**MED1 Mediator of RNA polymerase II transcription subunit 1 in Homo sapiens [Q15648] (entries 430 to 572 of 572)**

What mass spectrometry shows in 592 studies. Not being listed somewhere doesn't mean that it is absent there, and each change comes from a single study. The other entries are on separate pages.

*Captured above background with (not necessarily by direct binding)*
  streptavidin pull-downs of biotinylated proteins from human AD-293 cells transiently expressing BirA* fusions, grown with biotin; BirA*-TLK2 pull-down vs BirA* alone: 3.2-fold (n=9)
  streptavidin pull-downs of biotinylated proteins from fixed human cultured cells; XIST RNA FISH+ labeling vs control: 3.9-fold (n=3)
  anti-HA pull-downs from human cultured cells arrested in mitosis with nocodazole and treated with BI-2536; PLK1-3HA pull-down vs control pull-down: 7.1-fold (n=6)
  BioID streptavidin pull-downs of BirA*-GR from human Flp-In T-REx 293 cells vs streptavidin pull-downs of BirA* control from human Flp-In T-REx 293 cells; BirA*-GR pull-down vs BirA* alone, both with dexamethasone: 35-fold (n=2)
  BioID proximity-labeling pull-downs from human Flp-In T-REx 293 cells; BirA-ADAR1 p110 EAA mutant vs BirA-GFP, both interferon alpha 2a treated: quantified only in p110 EAA IFN (n=3)
  BioID proximity-labeling pull-downs from human Flp-In T-REx 293 cells; BirA-ADAR1 p110 EAA mutant vs BirA-GFP, both poly(I:C) treated: 2-fold (n=3)
  streptavidin pull-downs of biotinylated proteins from human HAP1 cells; TurboID-PARP7 pull-down vs parental cells without TurboID: quantified only in TurboID-PARP7 (n=3)
  streptavidin pull-downs from human HCT116 cells; base-edited endogenous p53-BirA* fusion vs uncut T2A-BirA* cells (no guide RNA): 8.8-fold (n=3)
  streptavidin pull-downs of biotinylated proteins from human HEK293 cells expressing BioID2 fusions; nsp1-BioID2 pull-down vs BioID2-HA control pull-down: quantified only in nsp1-BioID2 (n=2)
  streptavidin pull-downs of biotinylated proteins from human HEK293 Flp-In T-REx cells expressing Myc-UltraID constructs; full-length RNPS1-UltraID vs NLS-UltraID control: 3.4-fold (n=4)
  streptavidin pull-downs of biotinylated proteins from human Flp-In T-REx HEK293 cells; TurboID-TTC5 pull-down vs untagged cells, both DMSO: 2.2-fold (n=2)
  streptavidin pull-downs from human HEK293 cells; BirA*Flag-tLT330 pull-down vs BirA*Flag alone: 2.9-fold (n=3)
  streptavidin pull-downs from human HEK293 cells; tLT330-BirA*Flag pull-down vs BirA*Flag alone: 4.5-fold (n=3)
  pull-downs from the nuclear fraction of DSP-crosslinked human HEK293-F cells; anti-CCT3 IP vs mock IgG IP, nuclear fraction: quantified only in nucleus CCT3 (n=4)
  streptavidin pull-downs of biotinylated proteins from human HEK293T cells expressing miniTurbo fusions; NRF2 E79Q miniTurbo pull-down vs NLS-miniTurbo control: quantified only in NRF2 E79Q (n=3)
  streptavidin pull-downs of biotinylated proteins from human HEK293T cells expressing miniTurbo fusions; ZNF746 miniTurbo pull-down (DMSO) vs NLS-miniTurbo control: quantified only in ZNF746 DMSO (n=3)
  streptavidin pull-downs of APEX2-labelled proteins from doxycycline-induced human HEK293T cells expressing APEX2 fusion constructs; TTP zinc-finger mutant-APEX2 pull-down vs GFP-APEX2 control: 2.5-fold (n=3)
  ChIP pull-downs of crosslinked chromatin from human Jurkat cells; MYB ChIP vs IgG ChIP, both DMSO-treated: 2.2-fold (n=4)
  streptavidin pull-downs of biotinylated proteins from human MRC-5/hTERT lung fibroblasts expressing TurboID fusions; IRF9-TurboID vs TurboID-GFP, both with IFN-α2 for 120 min: 31-fold (n=3)
  anti-IgG, anti-CXXC1 and anti-SETD1 immunoprecipitations from human multiple myeloma cells; CXXC1 pull-down vs IgG control: quantified only in CXXC1 IP (n=4)
  neutravidin pull-downs of biotinylated proteins from human NB4 cells expressing BirA ligase; C/EBPα p42-BirA vs BirA alone: 4.1-fold (n=8)
  RIME pull-downs from human OCI-Ly7 lymphoma cells; anti-PCGF6 pull-down vs rabbit IgG, DMSO-treated cells: quantified only in PCGF6 DMSO (n=4)
  immunoprecipitates from human TEX cells; anti-CDK8 pull-down vs control IgG: quantified only in CDK8 DMSO (n=3)
  BioID proximity-labelled proteins from human T-REx HEK293 cells; NS5 BioID vs negative control: 6.2-fold (n=4)
  streptavidin pull-downs from human U2OS cell lines stably expressing TurboID constructs; TurboID-PML wild type vs TurboID alone: quantified only in PML WT (n=3)
  streptavidin pull-downs from human U2OS cell lines stably expressing TurboID constructs; TurboID-PML 3MAS mutant vs TurboID alone: quantified only in PML 3MAS (n=3)
  streptavidin pull-downs from human U2OS cell lines stably expressing TurboID constructs; TurboID-PML wild type vs TurboID alone, both with arsenic trioxide: quantified only in PML WT ATO (n=3)
  anti-HA pull-downs of the chromatin fraction from human U2OS SPT6-AID cells; HA-RPB3 pull-down vs untagged control pull-down: quantified only in HA-RPB3 control (n=3)
  streptavidin pull-downs from human U2OS Flp-In T-REx cells expressing TurboID fusions, induced with tetracycline for 24 h; TurboID-TAp53β pull-down vs TurboID alone: 4-fold (n=3)
  streptavidin pull-downs from human U2OS Flp-In T-REx cells expressing TurboID fusions, induced with tetracycline for 24 h; TurboID-Δ133p53α pull-down vs TurboID alone: 2.5-fold (n=3)
  streptavidin pull-downs from human U2OS Flp-In T-REx cells expressing TurboID fusions, induced with tetracycline for 24 h; TurboID-Δ133p53β pull-down vs TurboID alone: 2.5-fold (n=3)

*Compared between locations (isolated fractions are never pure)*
  Homo sapiens A549 cells; late vs early endosomes, infected without amphotericin B: 1.6-fold lower (n=3)
  Homo sapiens CD4+ T cells; nucleus vs cytosol, resting cells: 4.5-fold higher (n=3)
  Homo sapiens foreskin fibroblasts; nuclear vs cytoplasmic fraction, mock-infected: 13-fold higher (n=3)
  Homo sapiens HEK293F cells; nuclear fraction vs cytoplasmic fraction: 13-fold higher (n=4)

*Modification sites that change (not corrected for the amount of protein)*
  K1309 acetylation (Q15648): human HAP1 cells; MS-275 (3 µM, 24 h) vs untreated: 1.6-fold higher (n=3)
  K1391 acetylation (Q15648): human HAP1 cells; MS-275 (3 µM, 6 h) vs untreated: 1.4-fold higher (n=3)
  K1391 acetylation (Q15648): human HAP1 cells; MS-275 (3 µM, 24 h) vs untreated: 1.5-fold higher (n=3)
  S1000 phosphorylation (Q15648): human BL-2 Burkitt lymphoma cells; 30 min anti-IgM stimulation vs unstimulated, both with DMSO solvent: 1.6-fold higher (n=2)
  S1000 phosphorylation (Q15648): human Jurkat T cells; activation for 15 min vs unstimulated: 2-fold lower (n=3)
  S1000 phosphorylation (Q15648): human Jurkat T cells; activation for 18 h vs unstimulated: 11-fold lower (n=3)
  S1000 phosphorylation (Q15648): human PANC-1 pancreatic carcinoma cells; vvDD-IL2 vaccinia virus infection vs mock: 1.9-fold higher (n=4)
  S1021 phosphorylation (Q15648): human HepG2 cells; 10% serum (10 min) vs untreated: 1.9-fold lower (n=4)
  S1027 phosphorylation (Q15648): human BT-474 cells; 10% serum (10 min) vs untreated: 21-fold higher (n=4)
  S1156 phosphorylation (Q15648): human DLD-1 cells; 10% serum (10 min) vs untreated: 5.4-fold lower (n=4)
  S1156 phosphorylation (Q15648): human HaCaT cells; 10% serum (10 min) vs untreated: 1.9-fold higher (n=4)
  S1192 phosphorylation (Q15648): human MIA PaCa-2 pancreatic cancer cells; MRTX1257 (24 h) vs DMSO: 1.4-fold lower (n=4)
  S1192 phosphorylation (Q15648): human U251 glioblastoma cells; 10 µM ALGERNON (72 h) vs untreated: 1.6-fold higher (n=4)
  S1207 phosphorylation (Q15648): FACS-sorted erythroid cells from in vitro differentiation of human CD34+ hematopoietic stem and progenitor cells; orthochromatic stage vs polychromatophilic stage: 3.6-fold lower (n=4)
  S1207 phosphorylation (Q15648): human foreskin fibroblast HFF-1 cells; monkeypox virus infection (24 h) vs mock: 2-fold lower (n=5)
  S1207 phosphorylation (Q15648): human OVCAR5 ovarian cancer cells; cisplatin for 24 h vs untreated, V5 control cells: 1.6-fold higher (n=4)
  S1207 phosphorylation (Q15648): human PANC-1 pancreatic carcinoma cells; vvDD-IL2 vaccinia virus infection vs mock: 1.3-fold lower (n=4)
  S1207 phosphorylation (Q15648): human RPE-1 retinal pigment epithelial cells; kinase-dead DYRK1A(K188R)-SFB vs wild-type DYRK1A-SFB overexpression: 2-fold higher (n=4)
  S1207 phosphorylation (Q15648): human SW-480 colorectal adenocarcinoma cells; LB-100 (4 µM, 12 h) vs untreated: 1.6-fold lower (n=4)
  S1207 phosphorylation (Q15648): human U251 glioblastoma cells; 10 µM ALGERNON (72 h) vs untreated: 2-fold higher (n=4)
  S1223 phosphorylation (Q15648): human OVCAR5 ovarian cancer cells; cisplatin for 24 h vs untreated, V5 control cells: 1.9-fold higher (n=4)
  S1223 phosphorylation (Q15648): differentiated human SGBS adipocytes at day 12 vs human SGBS preadipocytes; differentiated adipocytes (solvent) vs preadipocytes: quantified only in preadipocytes (n=4)
  S1251 phosphorylation (Q15648): human Jurkat T cells; activation for 6 h vs unstimulated: 2.1-fold lower (n=3)
  S1251 phosphorylation (Q15648): human Jurkat T cells; activation for 18 h vs unstimulated: 4.5-fold lower (n=3)
  S1251 phosphorylation (Q15648): human RPE-1 retinal pigment epithelial cells; DYRK1A(WT)-SFB overexpression vs parental: 1.4-fold lower (n=4)
  S1251 phosphorylation (Q15648): human RPE-1 retinal pigment epithelial cells; kinase-dead DYRK1A(K188R)-SFB vs wild-type DYRK1A-SFB overexpression: 1.5-fold higher (n=4)
  S1252 phosphorylation (Q15648): human HaCaT cells; 10% serum (10 min) vs untreated: 23-fold higher (n=4)
  S1302 phosphorylation (Q15648): human OVCAR5 ovarian cancer cells; cisplatin for 24 h vs untreated, V5-CT45 cells: quantified only in CT45 untreated (n=4)
  S1401 phosphorylation (Q15648): human 59M ovarian cancer cells; CT45 siRNA vs control siRNA, untreated: 1.5-fold lower (n=4)
  S1401 phosphorylation (Q15648): human 59M ovarian cancer cells; CT45 siRNA vs control siRNA, carboplatin: 1.7-fold lower (n=4)
  S1401 phosphorylation (Q15648): human A549-ACE2 cells; SARS-CoV-2 infection (24 h) vs mock: 1.7-fold lower (n=3)
  S1401 phosphorylation (Q15648): human BL-2 Burkitt lymphoma cells; 30 min anti-IgM stimulation vs unstimulated, both with DMSO solvent: 2.3-fold lower (n=2)
  S1401 phosphorylation (Q15648): human RPE1 epithelial cells; DYRK1B-SFB overexpression (doxycycline, 36 h) vs DYRK1B control line: 2.9-fold lower (n=2)
  S1401 phosphorylation (Q15648): human RPE-1 retinal pigment epithelial cells; DYRK1A(WT)-SFB overexpression vs parental: 2.5-fold lower (n=4)
  S1401 phosphorylation (Q15648): human RPE-1 retinal pigment epithelial cells; kinase-dead DYRK1A(K188R)-SFB vs wild-type DYRK1A-SFB overexpression: 2.3-fold higher (n=4)
  S1401 phosphorylation (Q15648): human skin-derived mast cells cultured from skin; SCF (30 min) vs untreated: 3.9-fold lower (n=3)
  S1401 phosphorylation (Q15648): human skin-derived mast cells cultured from foreskin tissue; SCF (30 min) vs untreated: 3.9-fold lower (n=3)
  S1433 phosphorylation (Q15648): human BL-2 Burkitt lymphoma cells; 30 min anti-IgM stimulation vs unstimulated, both with DMSO solvent: 1.4-fold lower (n=2)
  S1433 phosphorylation (Q15648): human BT-474 cells; 10% serum (10 min) vs untreated: 39-fold higher (n=4)
  S1433 phosphorylation (Q15648): human ML-1 cells; 10% serum (10 min) vs untreated: 38-fold lower (n=4)
  S1433 phosphorylation (Q15648): human RPE-1 retinal pigment epithelial cells; DYRK1A(WT)-SFB overexpression vs parental: 1.8-fold lower (n=4)
  S1433 phosphorylation (Q15648): human RPE-1 retinal pigment epithelial cells; kinase-dead DYRK1A(K188R)-SFB vs wild-type DYRK1A-SFB overexpression: 1.8-fold higher (n=4)
  S1433 phosphorylation (Q15648): human pluripotent stem cells differentiating into cerebral organoids; 4 days vs 0 min of differentiation: 1.7-fold higher (n=4)
  S1433 phosphorylation (Q15648): human pluripotent stem cells differentiating into cerebral organoids; 8 days vs 0 min of differentiation: 1.9-fold higher (n=4)
  S1439 phosphorylation (Q15648): human BT-474 cells; 10% serum (10 min) vs untreated: 43-fold higher (n=4)
  S1447 phosphorylation (Q15648): human retinal pigment epithelial cells; okadaic acid vs untreated: 1.6-fold lower (n=3)
  S1449 phosphorylation (Q15648): human retinal pigment epithelial cells; okadaic acid vs untreated: 1.7-fold lower (n=3)
  S1453 phosphorylation (Q15648): human OVCAR5 ovarian cancer cells; cisplatin for 24 h vs untreated, V5 control cells: 1.9-fold higher (n=4)
  S1463 phosphorylation (Q15648): human ML-1 cells; 10% serum (10 min) vs untreated: 1.6-fold lower (n=4)
  S1463 phosphorylation (Q15648): human retinal pigment epithelial cells; okadaic acid vs untreated: 1.4-fold lower (n=3)
  S1463 phosphorylation (Q15648): human SW837 colorectal cancer cells; MRTX1257 (72 h) vs DMSO: 1.5-fold higher (n=4)
  S1465 phosphorylation (Q15648): human PANC-1 pancreatic carcinoma cells; vvDD-IL2 vaccinia virus infection vs mock: 1.4-fold higher (n=4)
  S1479 phosphorylation (Q15648): human Jurkat T cells; activation for 6 h vs unstimulated: 1.6-fold higher (n=3)
  S1479 phosphorylation (Q15648): human SW837 colorectal cancer cells; MRTX1257 (24 h) vs DMSO: 1.8-fold higher (n=4)
  S1479 phosphorylation (Q15648): human SW837 colorectal cancer cells; MRTX1257 (72 h) vs DMSO: 2.8-fold higher (n=4)
  S1479 and/or S1482 phosphorylation (Q15648): human SW-480 colorectal adenocarcinoma cells; LB-100 (4 µM, 12 h) vs untreated: 1.8-fold lower (n=4)
  S1481 and/or S1482 phosphorylation (Q15648): human iPSC-derived alveolar epithelial type 2 cells carrying doxycycline-inducible KRAS G12D; doxycycline-induced KRAS G12D vs vehicle: 1.3-fold higher (n=4)
  S1481 and/or S1482 phosphorylation (Q15648): human retinal pigment epithelial cells; USP7 inhibitor (2 h) vs untreated: 1.6-fold lower (n=3)
  S1481 and/or S1482 phosphorylation (Q15648): human retinal pigment epithelial cells; USP7 inhibitor (4 h) vs untreated: 2.2-fold lower (n=2)
  S1481 and/or S1482 phosphorylation (Q15648): human retinal pigment epithelial cells; okadaic acid vs untreated: 2.4-fold lower (n=3)
  S1482 phosphorylation (Q15648): human OVCAR5 ovarian cancer cells; cisplatin for 24 h vs untreated, V5-CT45 cells: 2.5-fold higher (n=4)
  S1536 phosphorylation (Q15648): human cardiac myocytes (HCM) in culture; 10% serum (10 min) vs untreated: 1.5-fold lower (n=4)
  S1536 phosphorylation (Q15648): human HaCaT cells; 10% serum (10 min) vs untreated: 1.6-fold lower (n=4)
  S1536 phosphorylation (Q15648): human ML-1 cells; 10% serum (10 min) vs untreated: 1.9-fold lower (n=4)
  S1536 phosphorylation (Q15648): human PANC-1 pancreatic carcinoma cells; vvDD-IL2 vaccinia virus infection vs mock: 1.4-fold higher (n=4)
  S588 phosphorylation (Q15648): human BT-474 cells; 10% serum (10 min) vs untreated: 4.1-fold higher (n=4)
  S588 phosphorylation (Q15648): human DLD-1 cells; 10% serum (10 min) vs untreated: 89-fold higher (n=4)
  S588 phosphorylation (Q15648): human HaCaT cells; 10% serum (10 min) vs untreated: 19-fold higher (n=4)
  S588 phosphorylation (Q15648): mononuclear cells from acute myeloid leukemia patient blood, snap-frozen; overnight delay vs direct processing, both snap-frozen: 6.8-fold higher (n=2)
  S588 phosphorylation (Q15648): human ML-1 cells; 10% serum (10 min) vs untreated: 8.6-fold higher (n=4)
  S588 phosphorylation (Q15648): human OVCAR5 ovarian cancer cells; cisplatin for 24 h vs untreated, V5 control cells: 2.2-fold higher (n=4)
  S588 phosphorylation (Q15648): human retinal pigment epithelial cells; okadaic acid vs untreated: 2.5-fold higher (n=3)
  S588 phosphorylation (Q15648): human skin-derived mast cells cultured from skin; SCF (8 min) vs untreated: quantified only in SCF 8 min (n=3)
  S588 phosphorylation (Q15648): human skin-derived mast cells cultured from foreskin tissue; SCF (8 min) vs untreated: quantified only in SCF 8 min (n=3)
  S675 phosphorylation (Q15648): human retinal pigment epithelial cells; okadaic acid vs untreated: 1.6-fold higher (n=3)
  S682 phosphorylation (Q15648): human BL-2 Burkitt lymphoma cells; 30 min anti-IgM stimulation vs unstimulated, both with DMSO solvent: 1.7-fold lower (n=2)
  S684 phosphorylation (Q15648): human OVCAR5 ovarian cancer cells; cisplatin for 24 h vs untreated, V5 control cells: 3.6-fold lower (n=4)
  S772 phosphorylation (Q15648): differentiated human SGBS adipocytes at day 12; 2 µM rosiglitazone vs solvent control: 2.1-fold higher (n=4)
  S774 phosphorylation (Q15648): differentiated human SGBS adipocytes at day 12; 2 µM rosiglitazone vs solvent control: 1.8-fold higher (n=4)
  S784 phosphorylation (Q15648): human WM239a melanoma cells stably expressing BRAF V600E; trametinib (1 µM, 2 h) vs DMSO: 28-fold higher (n=4)
  S795 phosphorylation (Q15648): human OVCAR5 ovarian cancer cells; cisplatin for 24 h vs untreated, V5 control cells: 1.7-fold higher (n=4)
  S795 phosphorylation (Q15648): human OVCAR5 ovarian cancer cells; cisplatin for 24 h vs untreated, V5-CT45 cells: 2-fold higher (n=4)
  S900 phosphorylation (Q15648): human HaCaT cells; 10% serum (10 min) vs untreated: 18-fold higher (n=4)
  S953 phosphorylation (Q15648): human cardiac myocytes (HCM) in culture; 10% serum (10 min) vs untreated: 17-fold lower (n=4)
  S953 phosphorylation (Q15648): human ML-1 cells; 10% serum (10 min) vs untreated: 3.3-fold higher (n=4)
  S996 phosphorylation (Q15648): human SW837 colorectal cancer cells; MRTX1257 (72 h) vs DMSO: 1.9-fold higher (n=4)
  T1032 phosphorylation (Q15648): human cardiac myocytes (HCM) in culture; 10% serum (10 min) vs untreated: 87-fold lower (n=4)
  T1051 phosphorylation (Q15648): human cardiac myocytes (HCM) in culture; 10% serum (10 min) vs untreated: 2-fold lower (n=4)
  T1051 phosphorylation (Q15648): human ML-1 cells; 10% serum (10 min) vs untreated: 1.7-fold lower (n=4)
  T1051 phosphorylation (Q15648): human OVCAR5 ovarian cancer cells; cisplatin for 24 h vs untreated, V5-CT45 cells: 2.2-fold lower (n=4)
  T1051 phosphorylation (Q15648): human SW-480 colorectal adenocarcinoma cells; LB-100 (4 µM, 12 h) vs untreated: 1.7-fold lower (n=4)
  T1051 phosphorylation (Q15648): human SW837 colorectal cancer cells; MRTX1257 (72 h) vs DMSO: 1.4-fold higher (n=4)
  T1057 phosphorylation (Q15648): human cardiac myocytes (HCM) in culture; 10% serum (10 min) vs untreated: 3.9-fold higher (n=4)
  T1057 phosphorylation (Q15648): human retinal pigment epithelial cells; okadaic acid vs untreated: 1.5-fold higher (n=3)
  T1215 phosphorylation (Q15648): FACS-sorted erythroid cells from in vitro differentiation of human CD34+ hematopoietic stem and progenitor cells; orthochromatic stage vs polychromatophilic stage: 3.7-fold lower (n=4)
  T1215 phosphorylation (Q15648): human HCT116 cells; Salmonella infection (30 min) vs uninfected: 2.6-fold lower (n=3)
  T1215 phosphorylation (Q15648): human foreskin fibroblast HFF-1 cells; monkeypox virus infection (24 h) vs mock: 1.8-fold lower (n=5)
  T1215 phosphorylation (Q15648): human RPE-1 retinal pigment epithelial cells; DYRK1A(WT)-SFB overexpression vs parental: 1.9-fold lower (n=4)
  T1215 phosphorylation (Q15648): human RPE-1 retinal pigment epithelial cells; kinase-dead DYRK1A(K188R)-SFB vs wild-type DYRK1A-SFB overexpression: 1.9-fold higher (n=4)
  T1215 phosphorylation (Q15648): human U251 glioblastoma cells; 10 µM ALGERNON (72 h) vs untreated: 2-fold higher (n=4)
  T1440 phosphorylation (Q15648): differentiated human SGBS adipocytes at day 12 vs human SGBS preadipocytes; differentiated adipocytes (solvent) vs preadipocytes: quantified only in preadipocytes (n=4)
  T1440 phosphorylation (Q15648): human pluripotent stem cells differentiating into cerebral organoids; 4 days vs 0 min of differentiation: 1.4-fold lower (n=4)
  T1440 phosphorylation (Q15648): human pluripotent stem cells differentiating into cerebral organoids; 8 days vs 0 min of differentiation: 1.4-fold lower (n=4)
  T805 phosphorylation (Q15648): human cardiac myocytes (HCM) in culture; 10% serum (10 min) vs untreated: 1.8-fold lower (n=4)
  T805 phosphorylation (Q15648): differentiated human SGBS adipocytes at day 12; 2 µM rosiglitazone vs solvent control: 2.3-fold higher (n=4)
  T998 phosphorylation (Q15648): human pluripotent stem cells differentiating into cerebral organoids; 8 days vs 0 min of differentiation: 1.5-fold higher (n=4)
  T998 phosphorylation (Q15648): human SW837 colorectal cancer cells; MRTX1257 (24 h) vs DMSO: 1.6-fold higher (n=4)
  T998 phosphorylation (Q15648): human SW837 colorectal cancer cells; MRTX1257 (72 h) vs DMSO: 2.2-fold higher (n=4)